Effect of docosahexaenoic acid on phosphatidylcholine species in mouse C2C12 myoblasts (bulk extracts)

Mouse C2C12 myoblasts were incubated overnight with 50 µM docosahexaenoic acid (DHA, 22:6 omega-3) bound to BSA, or with ethanol vehicle in the same BSA medium. Mammalian cells cannot make omega-3 fatty acids and serum supplies little DHA, so species with six or more double bonds mainly reflect uptake of the added DHA. Phosphatidylcholines and sphingomyelins were measured in bulk lipid extracts by a phosphocholine precursor ion scan, which gives total chain carbons and double bonds only.

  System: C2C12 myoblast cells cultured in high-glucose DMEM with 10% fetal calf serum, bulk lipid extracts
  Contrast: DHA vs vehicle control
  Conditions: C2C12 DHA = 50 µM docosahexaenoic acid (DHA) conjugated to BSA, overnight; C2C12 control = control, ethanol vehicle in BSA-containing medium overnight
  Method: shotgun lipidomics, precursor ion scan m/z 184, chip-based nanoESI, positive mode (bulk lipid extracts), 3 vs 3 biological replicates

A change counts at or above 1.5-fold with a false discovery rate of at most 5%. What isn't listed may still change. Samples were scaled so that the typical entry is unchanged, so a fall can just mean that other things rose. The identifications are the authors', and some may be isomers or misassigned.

Of 51 compounds tested, 11 were higher and none lower in “C2C12 DHA” than in “C2C12 control”.

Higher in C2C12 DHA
Molecule	Factor	Consistent replicates	q
PC 40:7	16-fold	3/3	9e-07
PC 38:6	11-fold	3/3	9e-07
PC 38:7	9.1-fold	3/3	1e-05
PC O-38:6	7.7-fold	3/3	9e-07
PC 40:6	7.3-fold	3/3	7e-06
PC O-40:7	5.1-fold	3/3	0.0001
PC O-40:6	3.2-fold	3/3	2e-05
PC 36:0	3.1-fold	3/3	0.0002
PC 36:5	2-fold	3/3	0.0005
PC O-40:8	1.8-fold	3/3	0.05
PC 28:0	1.7-fold	2/2	0.03

The largest increases are in species with six or seven double bonds, PC 40:7, PC 38:6, PC 38:7, PC O-38:6 and PC 40:6, which typically carry a 22:6 chain. Ether-linked counterparts such as PC O-38:6, PC O-40:7 and PC O-40:6 also rise, consistent with DHA entering ether phosphatidylcholines as well.